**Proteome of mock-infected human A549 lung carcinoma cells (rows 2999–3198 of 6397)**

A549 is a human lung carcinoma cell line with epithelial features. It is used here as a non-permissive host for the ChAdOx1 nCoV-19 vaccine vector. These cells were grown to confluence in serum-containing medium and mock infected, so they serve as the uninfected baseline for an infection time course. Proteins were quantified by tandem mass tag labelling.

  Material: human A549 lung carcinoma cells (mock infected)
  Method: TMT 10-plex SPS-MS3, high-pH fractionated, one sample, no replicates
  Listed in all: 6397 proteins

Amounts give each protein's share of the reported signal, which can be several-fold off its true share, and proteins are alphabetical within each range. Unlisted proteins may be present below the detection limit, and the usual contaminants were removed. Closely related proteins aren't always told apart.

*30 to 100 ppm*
gene,accession,description
ACOX3,O15254,Peroxisomal acyl-coenzyme A oxidase 3
AGPAT5,Q9NUQ2,1-acyl-sn-glycerol-3-phosphate acyltransferase epsilon
ALAS1,P13196,"5-aminolevulinate synthase, non-specific, mitochondrial"
ALDH5A1,P51649,"Succinate-semialdehyde dehydrogenase, mitochondrial"
ALG1,Q9BT22,Chitobiosyldiphosphodolichol beta-mannosyltransferase
ANKRD52,Q8NB46,Serine/threonine-protein phosphatase 6 regulatory ankyrin repeat subunit C
ARMC10,Q8N2F6,Armadillo repeat-containing protein 10
ARMCX3,Q9UH62,Armadillo repeat-containing X-linked protein 3
ASL,P04424,Argininosuccinate lyase
ATP5ME,P56385,"ATP synthase F(0) complex subunit e, mitochondrial"
ATP5MJ,P56378,"ATP synthase F(0) complex subunit j, mitochondrial"
ATP9A,O75110,Probable phospholipid-transporting ATPase IIA
ATR,Q13535,Serine/threonine-protein kinase ATR
BPHL,Q86WA6,Serine hydrolase BPHL
BRK1,Q8WUW1,Protein BRICK1
BUB1,O43683,Mitotic checkpoint serine/threonine-protein kinase BUB1
C15orf40,Q8WUR7,UPF0235 protein C15orf40
CADM1,Q9BY67,Cell adhesion molecule 1
CBR3,O75828,Carbonyl reductase [NADPH] 3
CCDC91,Q7Z6B0,Coiled-coil domain-containing protein 91
CCN1,O00622,CCN family member 1
CDK4,P11802,Cyclin-dependent kinase 4
CDKAL1,Q5VV42,Threonylcarbamoyladenosine tRNA methylthiotransferase
CEBPB,P17676,CCAAT/enhancer-binding protein beta
CEP97,Q8IW35,Centrosomal protein of 97 kDa
CHID1,Q9BWS9,Chitinase domain-containing protein 1
CHMP6,Q96FZ7,Charged multivesicular body protein 6
CLPP,Q16740,"ATP-dependent Clp protease proteolytic subunit, mitochondrial"
CMC1,Q7Z7K0,COX assembly mitochondrial protein homolog
CNOT11,Q9UKZ1,CCR4-NOT transcription complex subunit 11
COPZ1,P61923,Coatomer subunit zeta-1
COQ5,Q5HYK3,"2-methoxy-6-polyprenyl-1,4-benzoquinol methylase, mitochondrial"
COX15,Q7KZN9,Heme A synthase COX15
COX7C,P15954,"Cytochrome c oxidase subunit 7C, mitochondrial"
CTSZ,Q9UBR2,Cathepsin Z
CTTNBP2NL,Q9P2B4,CTTNBP2 N-terminal-like protein
CWC15,Q9P013,Spliceosome-associated protein CWC15 homolog
DDX51,Q8N8A6,ATP-dependent RNA helicase DDX51
DHRS3,O75911,Short-chain dehydrogenase/reductase 3
DHTKD1,Q96HY7,2-oxoadipate dehydrogenase complex component E1
DLGAP4,Q9Y2H0,Disks large-associated protein 4
DPP7,Q9UHL4,Dipeptidyl peptidase 2
DSN1,Q9H410,Kinetochore-associated protein DSN1 homolog
ECI1,P42126,"Enoyl-CoA delta isomerase 1, mitochondrial"
EHHADH,Q08426,Peroxisomal bifunctional enzyme
EIF2B2,P49770,Translation initiation factor eIF2B subunit beta
EIF4E,P06730,Eukaryotic translation initiation factor 4E
EMC2,Q15006,ER membrane protein complex subunit 2
EMC4,Q5J8M3,ER membrane protein complex subunit 4
EML2,O95834,Echinoderm microtubule-associated protein-like 2
EPHB4,P54760,Ephrin type-B receptor 4
FTH1,P02794,Ferritin heavy chain
FTL,P02792,Ferritin light chain
FZD6,O60353,Frizzled-6
GALE,Q14376,UDP-glucose 4-epimerase
GAR1,Q9NY12,H/ACA ribonucleoprotein complex subunit 1
GGPS1,O95749,Geranylgeranyl pyrophosphate synthase
GID8,Q9NWU2,Glucose-induced degradation protein 8 homolog
GNAI3,P08754,Guanine nucleotide-binding protein G(i) subunit alpha-3
GPAA1,O43292,GPI-anchor transamidase component GPAA1
GSDME,O60443,Gasdermin-E
GXYLT1,Q4G148,Glucoside xylosyltransferase 1
HAUS7,Q99871,HAUS augmin-like complex subunit 7
HDAC6,Q9UBN7,Protein deacetylase HDAC6
HDGFL3,Q9Y3E1,Hepatoma-derived growth factor-related protein 3
HPGD,P15428,15-hydroxyprostaglandin dehydrogenase [NAD(+)]
HS2ST1,Q7LGA3,Heparan sulfate 2-O-sulfotransferase 1
HSDL2,Q6YN16,Hydroxysteroid dehydrogenase-like protein 2
IDH3G,P51553,"Isocitrate dehydrogenase [NAD] subunit gamma, mitochondrial"
IMPDH1,P20839,Inosine-5'-monophosphate dehydrogenase 1
INCENP,Q9NQS7,Inner centromere protein
ITPRIP,Q8IWB1,"Inositol 1,4,5-trisphosphate receptor-interacting protein"
JAGN1,Q8N5M9,Protein jagunal homolog 1
KIF1B,O60333,Kinesin-like protein KIF1B
KRAS,P01116,GTPase KRas
KTI12,Q96EK9,Protein KTI12 homolog
KYAT3,Q6YP21,Kynurenine--oxoglutarate transaminase 3
LCLAT1,Q6UWP7,Lysocardiolipin acyltransferase 1
LGALS3,P17931,Galectin-3
LPGAT1,Q92604,Acyl-CoA:lysophosphatidylglycerol acyltransferase 1
LSM14B,Q9BX40,Protein LSM14 homolog B
MACO1,Q8N5G2,Macoilin
MAIP1,Q8WWC4,"m-AAA protease-interacting protein 1, mitochondrial"
MAN2B1,O00754,Lysosomal alpha-mannosidase
MAP4K5,Q9Y4K4,Mitogen-activated protein kinase kinase kinase kinase 5
MDC1,Q14676,Mediator of DNA damage checkpoint protein 1
MEAK7,Q6P9B6,MTOR-associated protein MEAK7
MFF,Q9GZY8,Mitochondrial fission factor
MLLT3,P42568,Protein AF-9
MMTAG2,Q9BU76,Multiple myeloma tumor-associated protein 2
MRPL14,Q6P1L8,Large ribosomal subunit protein uL14m
MSTO1,Q9BUK6,Protein misato homolog 1
MT2A,P02795,Metallothionein-2
NCAPD3,P42695,Condensin-2 complex subunit D3
NDUFAB1,O14561,"Acyl carrier protein, mitochondrial"
NDUFB7,P17568,NADH dehydrogenase [ubiquinone] 1 beta subcomplex subunit 7
NDUFB9,Q9Y6M9,NADH dehydrogenase [ubiquinone] 1 beta subcomplex subunit 9
NDUFS4,O43181,"NADH dehydrogenase [ubiquinone] iron-sulfur protein 4, mitochondrial"
NDUFS7,O75251,"NADH dehydrogenase [ubiquinone] iron-sulfur protein 7, mitochondrial"
NEBL,O76041,Nebulette
NECAP2,Q9NVZ3,Adaptin ear-binding coat-associated protein 2
NECTIN2,Q92692,Nectin-2
NF2,P35240,Merlin
NFYC,Q13952,Nuclear transcription factor Y subunit gamma
NHP2,Q9NX24,H/ACA ribonucleoprotein complex subunit 2
NHSL3,Q9P206,NHS-like protein 3
NIF3L1,Q9GZT8,NIF3-like protein 1
NIPSNAP3A,Q9UFN0,Protein NipSnap homolog 3A
NKAP,Q8N5F7,NF-kappa-B-activating protein
NMRAL1,Q9HBL8,NmrA-like family domain-containing protein 1
NR2F2,P24468,COUP transcription factor 2
NSD3,Q9BZ95,Histone-lysine N-methyltransferase NSD3
NSMAF,Q92636,Protein FAN
NUP43,Q8NFH3,Nucleoporin Nup43
NUP58,Q9BVL2,Nucleoporin p58/p45
ORC2,Q13416,Origin recognition complex subunit 2
OTULIN,Q96BN8,Ubiquitin thioesterase otulin
PAFAH1B2,P68402,Platelet-activating factor acetylhydrolase IB subunit alpha2
PAK1IP1,Q9NWT1,p21-activated protein kinase-interacting protein 1
PAXX,Q9BUH6,Protein PAXX
PBXIP1,Q96AQ6,Pre-B-cell leukemia transcription factor-interacting protein 1
PDE8A,O60658,"High affinity cAMP-specific and IBMX-insensitive 3',5'-cyclic phosphodiesterase 8A"
PECR,Q9BY49,Peroxisomal trans-2-enoyl-CoA reductase
PHYH,O14832,"Phytanoyl-CoA dioxygenase, peroxisomal"
PIP4K2C,Q8TBX8,Phosphatidylinositol 5-phosphate 4-kinase type-2 gamma
PLBD2,Q8NHP8,Putative phospholipase B-like 2
PLCB4,Q15147,"1-phosphatidylinositol 4,5-bisphosphate phosphodiesterase beta-4"
PLCD3,Q8N3E9,"1-phosphatidylinositol 4,5-bisphosphate phosphodiesterase delta-3"
PLIN2,Q99541,Perilipin-2
POF1B,Q8WVV4,Protein POF1B
POGLUT1,Q8NBL1,Protein O-glucosyltransferase 1
POLR2E,P19388,"DNA-directed RNA polymerases I, II, and III subunit RPABC1"
POLR2G,P62487,DNA-directed RNA polymerase II subunit RPB7
POLR2H,P52434,"DNA-directed RNA polymerases I, II, and III subunit RPABC3"
POLR2J,P52435,DNA-directed RNA polymerase II subunit RPB11-a
PPP1R8,Q12972,Nuclear inhibitor of protein phosphatase 1
PRKCD,Q05655,Protein kinase C delta type
PRKCI,P41743,Protein kinase C iota type
RAB4A,P20338,Ras-related protein Rab-4A
RAB5B,P61020,Ras-related protein Rab-5B
RABGGTB,P53611,Geranylgeranyl transferase type-2 subunit beta
RDH10,Q8IZV5,Retinol dehydrogenase 10
RIDA,P52758,2-iminobutanoate/2-iminopropanoate deaminase
RINT1,Q6NUQ1,RAD50-interacting protein 1
RIPK1,Q13546,Receptor-interacting serine/threonine-protein kinase 1
RPA2,P15927,Replication protein A 32 kDa subunit
RPA3,P35244,Replication protein A 14 kDa subunit
RWDD1,Q9H446,RWD domain-containing protein 1
SCAMP1,O15126,Secretory carrier-associated membrane protein 1
SDE2,Q6IQ49,Splicing regulator SDE2
SDSL,Q96GA7,Serine dehydratase-like
SEC61B,P60468,Protein transport protein Sec61 subunit beta
SIRT5,Q9NXA8,"NAD-dependent protein deacylase sirtuin-5, mitochondrial"
SLAIN2,Q9P270,SLAIN motif-containing protein 2
SLC25A20,O43772,Mitochondrial carnitine/acylcarnitine carrier protein
SLC39A14,Q15043,Metal cation symporter ZIP14
SLFN5,Q08AF3,Schlafen family member 5
SMPD4,Q9NXE4,Sphingomyelin phosphodiesterase 4
SOAT1,P35610,Sterol O-acyltransferase 1
SOD2,P04179,"Superoxide dismutase [Mn], mitochondrial"
SQLE,Q14534,Squalene monooxygenase
SRGAP2,O75044,SLIT-ROBO Rho GTPase-activating protein 2
SSH3,Q8TE77,Protein phosphatase Slingshot homolog 3
SSR4,P51571,Translocon-associated protein subunit delta
STEAP3,Q658P3,Metalloreductase STEAP3
STK39,Q9UEW8,STE20/SPS1-related proline-alanine-rich protein kinase
STX4,Q12846,Syntaxin-4
STX5,Q13190,Syntaxin-5
STX7,O15400,Syntaxin-7
SURF4,O15260,Surfeit locus protein 4
TDP1,Q9NUW8,Tyrosyl-DNA phosphodiesterase 1
TEX264,Q9Y6I9,Testis-expressed protein 264
TFCP2,Q12800,Alpha-globin transcription factor CP2
TIMM9,Q9Y5J7,Mitochondrial import inner membrane translocase subunit Tim9
TIPIN,Q9BVW5,TIMELESS-interacting protein
TMEM109,Q9BVC6,Voltage-gated monoatomic cation channel TMEM109
TMEM132A,Q24JP5,Transmembrane protein 132A
TMEM33,P57088,Transmembrane protein 33
TOM1L1,O75674,TOM1-like protein 1
TP53RK,Q96S44,EKC/KEOPS complex subunit TP53RK
TRAPPC11,Q7Z392,Trafficking protein particle complex subunit 11
TRAPPC12,Q8WVT3,Trafficking protein particle complex subunit 12
TRIOBP,Q9H2D6,TRIO and F-actin-binding protein
TRIP6,Q15654,Thyroid receptor-interacting protein 6
TXN2,Q99757,"Thioredoxin, mitochondrial"
UBE2E1,P51965,Ubiquitin-conjugating enzyme E2 E1
UBE2H,P62256,Ubiquitin-conjugating enzyme E2 H
UBE2V2,Q15819,Ubiquitin-conjugating enzyme E2 variant 2
UBL4A,P11441,Ubiquitin-like protein 4A
UBXN4,Q92575,UBX domain-containing protein 4
UFSP2,Q9NUQ7,Ufm1-specific protease 2
USP32,Q8NFA0,Ubiquitin carboxyl-terminal hydrolase 32
USP48,Q86UV5,Ubiquitin carboxyl-terminal hydrolase 48
VPS25,Q9BRG1,Vacuolar protein-sorting-associated protein 25
VPS51,Q9UID3,Vacuolar protein sorting-associated protein 51 homolog
WBP4,O75554,WW domain-binding protein 4
WDR55,Q9H6Y2,WD repeat-containing protein 55
XRN1,Q8IZH2,5'-3' exoribonuclease 1
ZDHHC5,Q9C0B5,Palmitoyltransferase ZDHHC5
ZFPL1,O95159,Zinc finger protein-like 1